Urine lipids in human minimal change disease versus healthy controls, negative mode

Minimal change disease causes nephrotic syndrome through effacement of podocyte foot processes, while the glomeruli look normal under light microscopy. Urine lipids from patients and from healthy controls were compared by reversed-phase LC-MS in negative mode.

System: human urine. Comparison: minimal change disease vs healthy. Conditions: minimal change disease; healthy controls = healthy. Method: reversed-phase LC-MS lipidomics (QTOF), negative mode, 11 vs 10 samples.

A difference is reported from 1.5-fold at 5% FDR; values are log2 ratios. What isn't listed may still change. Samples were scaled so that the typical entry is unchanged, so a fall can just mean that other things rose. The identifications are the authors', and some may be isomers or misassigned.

Of 98 compounds compared, 15 were higher and 4 lower in “minimal change disease” than in “healthy controls”.

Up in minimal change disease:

| Metabolite | Log2 ratio | q |
| --- | --- | --- |
| FA 20:4 | +3.3 | 3e-10 |
| FA 18:2 | +2.8 | 0.001 |
| PG 40:8 | +1.9 | 0.008 |
| LPC 18:2 | +1.8 | 0.008 |
| Cer 34:2;O2 | +1.5 | 0.006 |
| LPC 16:0 | +1.4 | 0.03 |
| LPC 18:1 | +1.2 | 0.03 |
| FA 18:1 | +1.1 | 0.02 |
| PC 36:5 | +1.0 | 0.02 |
| PC 36:4 | +0.9 | 0.006 |
| Cer 34:1;O2 | +0.9 | 0.02 |
| Cer 42:2 | +0.9 | 0.03 |
| SM 34:2;O2 | +0.8 | 0.0005 |
| PC 36:2 | +0.8 | 0.02 |
| PC 34:3 | +0.7 | 0.02 |

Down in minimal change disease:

| Name | Log2 ratio | q |
| --- | --- | --- |
| PC P-42:5 or PC O-42:6 | -2.0 | 0.05 |
| PC 40:6 | -1.6 | 0.008 |
| LPE 20:4 | -1.5 | 0.02 |
| PE O-38:3 | -1.2 | 0.001 |

Free polyunsaturated fatty acids stand out: arachidonic acid (FA 20:4) rises about tenfold and linoleic acid (FA 18:2) about sevenfold. Lysophosphatidylcholines and a few ceramides are also higher. PC O-42:6 or P-42:5, PC 40:6 and LPE 20:4 are lower, and the patients' treatment status is not reported.